Protein Smaug homolog 2 (SAMD4B) in Homo sapiens (entries 1 to 176 of 353)

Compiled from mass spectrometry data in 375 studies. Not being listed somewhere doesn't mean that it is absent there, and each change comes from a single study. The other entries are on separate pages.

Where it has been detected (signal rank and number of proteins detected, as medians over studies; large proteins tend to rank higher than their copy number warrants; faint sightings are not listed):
• tumor pericytes  #660 of 5600 (1 study)
• Patu-T cells  #730 of 2800 (1 study)
• Hs 578T cells  #1200 of 5500 (1 study)
• Panc-1 cells  #1200 of 5600 (8 studies, middle half 1000 to 1600)
• cultured adipocytes  #1400 of 6000 (1 study)
• NIH:OVCAR-3 cells  #1400 of 4900 (1 study)
• OVCAR-3 cells  #2100 of 7300 (3 studies, 1100 to 2700)
• lentoid bodies  #2300 of 8700 (1 study)
• MRC-5 cells (Homo sapiens with Simian adenovirus Y25 with Severe acute respiratory syndrome coronavirus 2)  #2000 of 5900 (1 study)
• A549 cells (Homo sapiens with Simian adenovirus Y25 with Severe acute respiratory syndrome coronavirus 2)  #2100 of 6400 (1 study)
• T-REx-293 cells  #2300 of 7100 (2 studies)
• cultured breast cell line  #2300 of 6900 (1 study)
• H4 cells  #2000 of 5100 (1 study)
• TIG-3 cells  #2300 of 6700 (1 study)
• BT-474 cells  #2100 of 5600 (3 studies, 1900 to 4700)
• PANC-1 and stellate cell co-culture  #1300 of 2200 (1 study)
• MEL202 R625G-DEG cells  #2600 of 7900 (1 study)
• MRC-5 cells  #2300 of 5900 (1 study)
• NCI-H1568 cells  #2500 of 7200 (1 study)
• QBI-293 cells  #2500 of 7000 (1 study)
• SU.86.86 cells  #2800 of 7900 (1 study)
• A549-hACE2 cells  #2600 of 6700 (1 study)
• Panc 10.05 cells  #2400 of 5500 (1 study)
• D283 Med cells  #3100 of 9600 (1 study)
• A549-hACE2 cells (Homo sapiens with Severe acute respiratory syndrome coronavirus 2)  #2600 of 6700 (1 study)
• BJ fibroblasts  #1600 of 2500 (1 study)
• SW1710 cells  #1600 of 2500 (1 study)
• A549 cells (Homo sapiens with Severe acute respiratory syndrome coronavirus 2)  #2500 of 6000 (2 studies, 2100 to 2900)
• AML cells  #2500 of 5700 (1 study)
• iPSC-derived neuronal cells  #2900 of 7600 (1 study)
• HUVEC-CS cells  #2600 of 5900 (1 study)
• MDA-MB-231-LM2 cells  #2500 of 5600 (1 study)
• HCCLM3 cells  #2600 of 5800 (1 study)
• MDA-MB-468 cells  #2800 of 6700 (3 studies, 1900 to 5100)
• SK-BR-3 cells  #2600 of 5600 (1 study)
• SKOV3-IP1 cells  #2700 of 6300 (1 study)
• BxPC-3 cells  #2000 of 3400 (2 studies, 2000 to 2100)
• COR-L24 cells  #3300 of 8500 (1 study)
• Flp-In 293 cells  #3100 of 7700 (1 study)
• synovial fibroblasts  #2800 of 6000 (1 study)
• iPSC-derived astrocytes (Homo sapiens with JC polyomavirus)  #3200 of 7600 (1 study)
• pancreatic cancer cell lines  #2200 of 3500 (1 study)
• Tig120 fibroblasts  #2200 of 3500 (1 study)
• iPS cells  #2400 of 4300 (3 studies, 2200 to 5300)
• HFFF-TERT fibroblasts (Homo sapiens with human cytomegalovirus)  #3200 of 7300 (1 study)
• BT-549 cells  #3100 of 7000 (3 studies, 2800 to 5200)
• PNT1A cells  #2800 of 5300 (1 study)
• Ewing sarcoma cells  #3300 of 7300 (1 study)
• SaOS-2 cells  #3200 of 7000 (1 study)
• white matter  #3200 of 6900 (1 study)
• 22Rv1 cells  #2700 of 5000 (2 studies, 2200 to 3200)
• LM2 cells  #3300 of 7400 (1 study)
• pancreatic cancer cells  #3200 of 7000 (2 studies, 1100 to 5400)
• cancer cell lines  #3300 of 6900 (2 studies, 2500 to 4000)
• HEK293T cells  #3200 of 6700 (20 studies, middle half 2700 to 3800)
• LNCaP AI cells  #3200 of 6700 (1 study)
• MD55A3 cells  #3500 of 7700 (1 study)
• hESC-derived organoids  #3400 of 7200 (1 study)
• MKL-1 cells (Homo sapiens with Merkel cell polyomavirus)  #2500 of 3900 (1 study)
• HEK293 cells  #3400 of 7100 (30 studies, middle half 2700 to 3900)
• iPSC-derived macrophages  #3900 of 9100 (1 study)
• T47D cells  #3100 of 5600 (3 studies, 2400 to 3400)
• fibroblasts (Homo sapiens with Murine respirovirus)  #3500 of 7300 (1 study)
• Caco-2 cells  #2700 of 4200 (1 study)
• 1BR3-hTERT cells  #3600 of 7400 (1 study)
• BLM cells  #3700 of 7700 (1 study)
• Calu-3 cells (Homo sapiens with Severe acute respiratory syndrome coronavirus 2)  #3600 of 7400 (4 studies, 2800 to 5000)
• A549 cells (Homo sapiens with Human adenovirus C serotype 5)  #3100 of 5600 (1 study)
• organotypic epidermis  #3400 of 6700 (1 study)
• embryonic stem cells  #3600 of 7200 (5 studies, 3000 to 5100)
• fibroblasts  #3300 of 6000 (2 studies, 2900 to 3600)
• iPSC-derived cardiomyocytes  #3400 of 6500 (3 studies, 1900 to 4500)
• LPS141 cells  #3800 of 8200 (1 study)
• A549-ACE2 cells  #3200 of 5700 (2 studies, 3100 to 3400)
• BT40 cells  #2900 of 4600 (1 study)
• A549-ACE2 cells (Homo sapiens with Severe acute respiratory syndrome coronavirus 2)  #3200 of 5700 (3 studies, 2800 to 3900)
• giant cell tumor of bone cells  #3600 of 7000 (1 study)
• WaGa cells (Homo sapiens with Merkel cell polyomavirus)  #2800 of 4200 (1 study)
• VCaP cells  #3600 of 7100 (1 study)
• fibroblasts (Homo sapiens with human cytomegalovirus)  #3500 of 6600 (1 study)
• A375 cells  #3700 of 7100 (6 studies, 2500 to 5500)
• stem cell-derived cerebral organoids  #3300 of 5600 (1 study)
• medulloblastoma  #3700 of 7200 (1 study)
• bone marrow mesenchymal stem cells  #3300 of 5500 (2 studies, 2100 to 4500)
• HEK293T cells (Homo sapiens with Severe acute respiratory syndrome coronavirus 2)  #3200 of 5200 (1 study)
• U2OS cells  #3900 of 7600 (7 studies, 3100 to 6000)
• A549 cells  #3800 of 7300 (18 studies, middle half 3400 to 4200)
• SK-MEL-28 cells  #4600 of 11000 (1 study)
• MDA-MB-231 cells  #3600 of 6600 (11 studies, middle half 2500 to 4400)
• HEK293 Flp-In cells  #4100 of 8400 (1 study)
• bone marrow mesenchymal stromal cells  #3400 of 5800 (1 study)
• HK-2 cells (Homo sapiens with Severe acute respiratory syndrome coronavirus 2)  #3000 of 4300 (1 study)
• BJ-5ta cells  #3600 of 6400 (1 study)
• foreskin fibroblasts  #3800 of 7200 (1 study)
• HT-1080 cells  #4200 of 8500 (2 studies, 3700 to 4700)
• 1321N1 cells  #4700 of 11000 (1 study)
• SK-MEL-147 cells  #4000 of 8000 (1 study)
• K029A cells  #3600 of 6300 (1 study)
• iPSC-derived neural cells  #4100 of 8300 (1 study)
• ovarian tumor  #3900 of 7300 (1 study)
• NT2-D1 cells  #3200 of 4800 (1 study)
• iPSC-derived cardiomyocyte differentiation culture  #3000 of 4400 (1 study)
• HCT116 cells  #4000 of 7800 (9 studies, middle half 4000 to 5000)
• EBC-1 cells  #3800 of 7100 (1 study)
• OVSAHO cells  #3200 of 5000 (1 study)
• TT cells  #4100 of 8100 (1 study)
• THP-1 macrophages  #3900 of 7100 (1 study)
• mesenchymal stem cells  #3800 of 6900 (2 studies, 2600 to 5100)
• RKO cells  #3700 of 6500 (2 studies, 2700 to 4700)
• BT-20 cells  #4200 of 8100 (1 study)
• Flp-In T-REx 293 cells  #4200 of 8300 (1 study)
• KURAMOCHI cells  #3300 of 5100 (1 study)
• low-grade serous ovarian carcinoma cell lines  #3500 of 5500 (1 study)
• hTERT RPE-1 cells  #4100 of 7800 (2 studies, 3800 to 4400)
• SH-SY5Y cells  #4300 of 8400 (9 studies, middle half 3500 to 5100)
• THP-1 macrophages (Homo sapiens with Vaccinia virus)  #4000 of 7200 (1 study)
• pancreatic islets  #3900 of 6900 (1 study)
• HLE-B3 cells  #3200 of 4600 (1 study)
• Ewing sarcoma xenograft tumors (Homo sapiens with Mus musculus)  #3500 of 5600 (1 study)
• bronchial epithelial cells (Homo sapiens with Severe acute respiratory syndrome-related coronavirus)  #3500 of 5400 (1 study)
• NCI-H929 cells  #4300 of 8500 (1 study)
• bronchial epithelial cells  #3500 of 5500 (1 study)
• renal proximal tubular epithelial cells  #4100 of 7500 (1 study)
• renal proximal tubular epithelial cells (Homo sapiens with BK polyomavirus)  #4100 of 7500 (1 study)
• PC-3 cells  #4000 of 7000 (4 studies, 2600 to 6100)
• kidney tubular epithelial cells  #4500 of 9200 (1 study)
• dermal fibroblasts  #3600 of 5800 (4 studies, 3200 to 4200)
• bronchial epithelial cells (Homo sapiens with Severe acute respiratory syndrome coronavirus 2)  #3500 of 5400 (1 study)
• OECM-1 cells  #3900 of 6700 (1 study)
• skin fibroblasts  #4100 of 7300 (2 studies, 3300 to 4900)
• induced pluripotent stem cells  #4200 of 7800 (12 studies, middle half 3700 to 4600)
• A673 cells  #3700 of 5900 (2 studies, 3300 to 4100)
• pericytes  #3900 of 6500 (1 study)
• BE(2)-C cells  #4100 of 7400 (1 study)
• DAOY cells  #4000 of 7000 (1 study)
• urothelial cells (Homo sapiens with BK polyomavirus)  #4200 of 7500 (1 study)
• glioblastoma cells  #4500 of 8700 (2 studies, 4300 to 4600)
• ARPE-19 cells  #4400 of 8300 (1 study)
• aortic smooth muscle cells  #3500 of 5300 (1 study)
• OPM-2 cells  #4300 of 8100 (1 study)
• MelJuSo cells  #3900 of 6700 (1 study)
• neural progenitor cells  #4200 of 7500 (2 studies, 4100 to 4200)
• A549 cells (Homo sapiens with Influenza A virus)  #4500 of 8600 (3 studies, 3100 to 4800)
• T-ALL cells  #4200 of 7500 (1 study)
• LM3 cells  #3500 of 5300 (1 study)
• EGI-1 cells  #3700 of 5800 (1 study)
• A2780 cells  #4200 of 7600 (2 studies, 3900 to 4500)
• U-87 MG cells  #4300 of 7900 (2 studies, 4100 to 4500)
• pericytes (Homo sapiens with Human immunodeficiency virus 1 with Severe acute respiratory syndrome coronavirus 2)  #3900 of 6500 (1 study)
• pancreatic tumor  #4400 of 8200 (2 studies, 4300 to 4600)
• urothelial cells  #4200 of 7500 (1 study)
• MCF7 cells  #4300 of 7800 (11 studies, middle half 4000 to 5000)
• induced neurons  #4400 of 7800 (2 studies, 3100 to 5700)
• cultured cancer cells  #4500 of 8300 (1 study)
• SW480 cells  #4600 of 8500 (3 studies, 4400 to 6300)
• KM12L4a cells  #3700 of 5600 (1 study)
• iPSC-derived neurons  #4200 of 7400 (4 studies, 3000 to 5000)
• SK-N-BE(2) cells  #3900 of 6000 (1 study)
• cholangiocytes  #4300 of 7500 (1 study)
• HFF-1 cells  #4000 of 6500 (2 studies, 2400 to 5700)
• osteoblasts  #4200 of 7100 (1 study)
• WM239A cells  #4200 of 7100 (1 study)
• umbilical vein endothelial cells  #4000 of 6500 (1 study)
• iPSC-derived astrocytes  #3600 of 5200 (1 study)
• OV81.2 cells  #4300 of 7200 (1 study)
• head and neck squamous cell carcinoma tumor  #4800 of 9200 (1 study)
• cervical squamous cell carcinoma cells  #4000 of 6300 (1 study)
• A549-ACE2 cells (Homo sapiens with Severe acute respiratory syndrome-related coronavirus)  #3800 of 5700 (1 study)
• U251 cells  #3700 of 5400 (1 study)
• A549 cells (Homo sapiens with Influenza B virus)  #3700 of 5300 (1 study)
• embryoid bodies  #4300 of 7200 (1 study)
• pericytes (Homo sapiens with Severe acute respiratory syndrome coronavirus 2)  #4100 of 6500 (1 study)
• lung  #4800 of 8800 (3 studies, 1700 to 5800)
• cortical organoids  #4000 of 6100 (1 study)
• JJN-3 cells  #4700 of 8400 (1 study)
• prostate cancer cells  #5000 of 9600 (1 study)